**Proteins co-purifying with Myc-tagged N-terminally truncated Stm1 from Saccharomyces cerevisiae, compared with a control anti-Myc pull-down**

Stm1 is a yeast ribosome-associated protein that binds 80S ribosomes and takes part in translational repression and ribosome preservation. Here the bait was a Myc-tagged form of Stm1 lacking its N-terminal region. Cells were briefly treated with cycloheximide to hold ribosomes on mRNA, and the bait was captured from lysates with anti-Myc beads. The same pull-down on cells without the tagged bait served as the control.

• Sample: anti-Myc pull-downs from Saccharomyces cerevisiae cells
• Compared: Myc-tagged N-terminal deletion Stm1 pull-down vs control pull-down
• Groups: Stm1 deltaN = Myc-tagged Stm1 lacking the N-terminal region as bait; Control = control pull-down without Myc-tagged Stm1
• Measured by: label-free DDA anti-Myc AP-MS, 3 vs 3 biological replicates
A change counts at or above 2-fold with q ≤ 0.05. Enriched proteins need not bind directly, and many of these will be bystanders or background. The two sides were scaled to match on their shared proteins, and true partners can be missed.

Of 424 proteins tested, 152 were enriched.

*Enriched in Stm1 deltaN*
• STM1 Suppressor protein STM1 — 350x
• RPS24B/RPS24A Small ribosomal subunit protein eS24B — 210x
• RPL8B Large ribosomal subunit protein eL8B — 200x
• RPL15A Large ribosomal subunit protein eL15A — 160x
• RPS8B/RPS8A Small ribosomal subunit protein eS8B — 62x
• RPL13B/RPL13A Large ribosomal subunit protein eL13B — 59x
• RPL21A Large ribosomal subunit protein eL21A — 58x
• RPS2 Small ribosomal subunit protein uS5 — 57x
• RPS6B/RPS6A Small ribosomal subunit protein eS6B — 53x
• RPS1A Small ribosomal subunit protein eS1A — 51x
• RPL35B/RPL35A Large ribosomal subunit protein uL29B — 45x
• RPL31A Large ribosomal subunit protein eL31A — 44x
• RPL19B/RPL19A Large ribosomal subunit protein eL19 — 43x
• RPL36B Large ribosomal subunit protein eL36B — 39x
• TRM1 tRNA (guanine(26)-N(2))-dimethyltransferase, mitochondrial — 36x
• RPL26B Large ribosomal subunit protein uL24B — 35x
• RPS14B Small ribosomal subunit protein uS11B — 35x
• RPL3 Large ribosomal subunit protein uL3 — 34x
• RPS17B/RPS17A Small ribosomal subunit protein eS17B — 34x
• RPL10 Large ribosomal subunit protein uL16 — 24x
• XRN1 5'-3' exoribonuclease 1 — 23x
• RPL17A Large ribosomal subunit protein uL22A — 22x
• RPL5 Large ribosomal subunit protein uL18 — 22x
• RPL2B/RPL2A Large ribosomal subunit protein uL2B — 22x
• CLU1 Clustered mitochondria protein 1 — 21x
• RPL25 Large ribosomal subunit protein uL23 — 21x
• RPS15 Small ribosomal subunit protein uS19 — 21x
• DBP2 ATP-dependent RNA helicase DBP2 — 21x
• RPS11B/RPS11A Small ribosomal subunit protein uS17B — 18x
• HTB2/HTB1 Histone H2B.2 — 16x
• RPL24A Large ribosomal subunit protein eL24A — 15x
• RPS16B/RPS16A Small ribosomal subunit protein uS9B — 15x
• RPS4B/RPS4A Small ribosomal subunit protein eS4B — 13x
• RPS18B/RPS18A Small ribosomal subunit protein uS13B — 12x
• RPP2B Large ribosomal subunit protein P2B — 12x
• RPS29A Small ribosomal subunit protein uS14A — 11x
• RPS9B Small ribosomal subunit protein uS4B — 11x
• MRT4 Ribosome assembly factor MRT4 — 10x
• RPL14B Large ribosomal subunit protein eL14B — 10x
• RPS31 Ubiquitin-ribosomal protein eS31 fusion protein — 10x
• RPL33A Large ribosomal subunit protein eL33A — 9.9x
• RPL27B/RPL27A Large ribosomal subunit protein eL27B — 8.8x
• RPL16B Large ribosomal subunit protein uL13B — 8.4x
• NEW1 [NU+] prion formation protein 1 — 7.9x
• RPL20B/RPL20A Large ribosomal subunit protein eL20B — 7.6x
• ZUO1 Zuotin — 7.5x
• RPS28A/RPS28B Small ribosomal subunit protein eS28A — 7.5x
• RPL4A Large ribosomal subunit protein uL4A — 7.3x
• RPS21A Small ribosomal subunit protein eS21A — 7.2x
• RPL38 Large ribosomal subunit protein eL38 — 6.9x
• RPS7A Small ribosomal subunit protein eS7A — 6.3x
• RPS13 Small ribosomal subunit protein uS15 — 6x
• RPS7B Small ribosomal subunit protein eS7B — 6x
• RPS25A/RPS25B Small ribosomal subunit protein eS25A — 6x
• RPL23B/RPL23A Large ribosomal subunit protein uL14B — 5.8x
• RPL22A Large ribosomal subunit protein eL22A — 5.7x
• DED1 ATP-dependent RNA helicase DED1 — 5.3x
• RPS29B Small ribosomal subunit protein uS14B — 4.8x
• RPL11B/RPL11A Large ribosomal subunit protein uL5B — 4.7x
• RPS22B/RPS22A Small ribosomal subunit protein uS8B — 4.6x
• CDC33 Eukaryotic translation initiation factor 4E — 4.5x
• RPS12 Small ribosomal subunit protein eS12 — 4.4x
• RPS10A Small ribosomal subunit protein eS10A — 4.3x
• RPP2A Large ribosomal subunit protein P2A — 4.2x
• RPL6B Large ribosomal subunit protein eL6B — 4.1x
• RPL7A Large ribosomal subunit protein uL30A — 4.1x
• RPS19B/RPS19A Small ribosomal subunit protein eS19B — 4x
• RPS3 Small ribosomal subunit protein uS3 — 4x
• VPH1 V-type proton ATPase subunit a, vacuolar isoform — 3.8x
• RPL16A Large ribosomal subunit protein uL13A — 3.8x
• RPL30 Large ribosomal subunit protein eL30 — 3.7x
• RPA135 DNA-directed RNA polymerase I subunit RPA135 — 3.6x
• PAB1 Polyadenylate-binding protein, cytoplasmic and nuclear — 3.6x
• SPF1 Endoplasmic reticulum transmembrane helix translocase — 3.5x
• RPS5 Small ribosomal subunit protein uS7 — 3.4x
• RPS20 Small ribosomal subunit protein uS10 — 3.2x
• RPL9A Large ribosomal subunit protein uL6A — 3x
• RPS27B/RPS27A Small ribosomal subunit protein eS27B — 2.9x
• RPL6A Large ribosomal subunit protein eL6A — 2.8x
• OLA1 Obg-like ATPase 1 — 2.6x
• SUI2 Eukaryotic translation initiation factor 2 subunit alpha — 2.6x
• RPL12B/RPL12A Large ribosomal subunit protein uL11B — 2.5x
• ASC1 Small ribosomal subunit protein RACK1 — 2.5x
• RPS0A Small ribosomal subunit protein uS2A — 2.5x
• RPL1B/RPL1A Large ribosomal subunit protein uL1B — 2.4x
• VMA13 V-type proton ATPase subunit H — 2.3x

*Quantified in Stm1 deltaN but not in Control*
• RPL32 Large ribosomal subunit protein eL32 — 3/3 replicates
• RPS26A Small ribosomal subunit protein eS26A — 3/3 replicates
• RPL8A Large ribosomal subunit protein eL8A — 3/3 replicates
• RPL34A/RPL34B Large ribosomal subunit protein eL34A — 3/3 replicates
• RPL21B Large ribosomal subunit protein eL21B — 3/3 replicates
• FUN12 Eukaryotic translation initiation factor 5B — 3/3 replicates
• RPS30B/RPS30A Small ribosomal subunit protein eS30B — 3/3 replicates
• RPL26A Large ribosomal subunit protein uL24A — 3/3 replicates
• SSD1 Protein SSD1 — 3/3 replicates
• RRP5 rRNA biogenesis protein RRP5 — 3/3 replicates
• NOP1 rRNA 2'-O-methyltransferase fibrillarin — 3/3 replicates
• YRA1 RNA annealing protein YRA1 — 3/3 replicates
• HTA2/HTA1 Histone H2A.2 — 3/3 replicates
• RPL39 Large ribosomal subunit protein eL39 — 3/3 replicates
• NUG1 Nuclear GTP-binding protein NUG1 — 3/3 replicates
• RPL37A Large ribosomal subunit protein eL37A — 3/3 replicates
• RPL24B Large ribosomal subunit protein eL24B — 3/3 replicates
• NOP12 Nucleolar protein 12 — 3/3 replicates
• NOP7 Pescadillo homolog — 3/3 replicates
• TMA64 Translation machinery-associated protein 64 — 3/3 replicates
• MSS116 ATP-dependent RNA helicase MSS116, mitochondrial — 3/3 replicates
• RPA49 DNA-directed RNA polymerase I subunit RPA49 — 3/3 replicates
• SRO9 RNA-binding protein SRO9 — 3/3 replicates
• MAK5 ATP-dependent RNA helicase MAK5 — 3/3 replicates
• NOG1 Nucleolar GTP-binding protein 1 — 3/3 replicates
• RKR1 E3 ubiquitin-protein ligase listerin — 3/3 replicates
• HHF1 Histone H4 — 3/3 replicates
• CBF5 H/ACA ribonucleoprotein complex subunit CBF5 — 3/3 replicates
• KRR1 KRR1 small subunit processome component — 3/3 replicates
• BFR2 Protein BFR2 — 3/3 replicates
• HAS1 ATP-dependent RNA helicase HAS1 — 3/3 replicates
• KRI1 Protein KRI1 — 3/3 replicates
• DIM1 Dimethyladenosine transferase — 3/3 replicates
• SDA1 Protein SDA1 — 3/3 replicates
• RIM1 Single-stranded DNA-binding protein RIM1, mitochondrial — 3/3 replicates
• DBP3 ATP-dependent RNA helicase DBP3 — 3/3 replicates
• NAT1 N-terminal acetyltransferase A complex subunit NAT1 — 3/3 replicates
• NHP2 H/ACA ribonucleoprotein complex subunit NHP2 — 3/3 replicates
• MAK21 Ribosome biogenesis protein MAK21 — 3/3 replicates
• YNR021W UPF0674 endoplasmic reticulum membrane protein YNR021W — 3/3 replicates
• NOP4 Nucleolar protein 4 — 3/3 replicates
• TSR1 Ribosome biogenesis protein TSR1 — 3/3 replicates
• TIF34 Eukaryotic translation initiation factor 3 subunit I — 3/3 replicates
• ENP2 Ribosome biogenesis protein ENP2 — 3/3 replicates
• HMO1 High mobility group protein 1 — 3/3 replicates
• PWP1 Periodic tryptophan protein 1 — 3/3 replicates
• RLP7 Ribosome biogenesis protein RLP7 — 3/3 replicates
• GAR1 H/ACA ribonucleoprotein complex subunit GAR1 — 3/3 replicates
• PUS1 tRNA pseudouridine synthase 1 — 3/3 replicates
• LHP1 La protein homolog — 3/3 replicates
• SBP1 Single-stranded nucleic acid-binding protein — 3/3 replicates
• RRP3 ATP-dependent rRNA helicase RRP3 — 3/3 replicates
• NOP13 Nucleolar protein 13 — 3/3 replicates
• PUF6 Pumilio homology domain family member 6 — 3/3 replicates
• PRP43 Pre-mRNA-splicing factor ATP-dependent RNA helicase PRP43 — 3/3 replicates
• EBP2 rRNA-processing protein EBP2 — 3/3 replicates
• RPL9B Large ribosomal subunit protein uL6B — 3/3 replicates
• NAM7 ATP-dependent helicase NAM7 — 3/3 replicates
• UTP22 U3 small nucleolar RNA-associated protein 22 — 3/3 replicates
• EGD2 Nascent polypeptide-associated complex subunit alpha — 3/3 replicates
• NOC2 Nucleolar complex protein 2 — 3/3 replicates
• BSP1 F-actin capping regulator BSP1 — 3/3 replicates
• MGM101 Mitochondrial genome maintenance protein MGM101 — 3/3 replicates
• ARD1 N-terminal acetyltransferase A complex catalytic subunit ARD1 — 3/3 replicates
• UTP10 U3 small nucleolar RNA-associated protein 10 — 3/3 replicates
• TCB3 Tricalbin-3 — 3/3 replicates

Even without its N-terminal region, Stm1 still brings down proteins from both ribosomal subunits. Partners enriched alongside them include the 5'-3' exoribonuclease XRN1, CLU1, the RNA-binding protein SSD1 and nucleolar ribosome-biogenesis factors such as NOP1, RRP5, BFR2 and RLP7. A histone H2A is detected only with the bait, which may reflect nucleic-acid-mediated carry-over.